Glycine max LOC100792107 – spermidine synthase

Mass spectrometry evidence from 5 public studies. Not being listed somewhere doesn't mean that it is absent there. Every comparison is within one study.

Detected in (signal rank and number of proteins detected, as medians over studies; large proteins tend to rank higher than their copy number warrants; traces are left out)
* radicle	#800 of 3100 (1 study)
* leaf	#1100 of 4500 (2 studies, 990 to 1100)
* tofu	#810 of 1300 (1 study)
* root	#3800 of 5500 (1 study)